## Mus musculus BTB/POZ domain-containing protein KCTD19 (Kctd19)

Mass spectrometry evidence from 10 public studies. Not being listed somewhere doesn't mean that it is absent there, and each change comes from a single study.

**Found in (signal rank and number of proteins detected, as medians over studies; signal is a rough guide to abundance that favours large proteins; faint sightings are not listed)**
- round spermatids [rank 1400 of 6100 (2 studies, 1100 to 1800)]
- testis [rank 2300 of 5500 (6 studies, 1200 to 5200)]

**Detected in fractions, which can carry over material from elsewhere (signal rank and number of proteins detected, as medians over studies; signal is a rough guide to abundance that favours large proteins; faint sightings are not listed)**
- pachytene/diplotene/diakinesis spermatocytes, chromatin [rank 580 of 2000 (1 study)]

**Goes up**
- zygotene vs leptotene spermatocytes, in sorted male germ cells from mouse testis: 9x (n=3)
- early pachytene vs zygotene spermatocytes, in sorted male germ cells from mouse testis: 5.8x (n=3)

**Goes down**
- human aromatase overexpression (AROM+) vs wild type, in testis of 11-month-old male mice: 1.6x (n=3)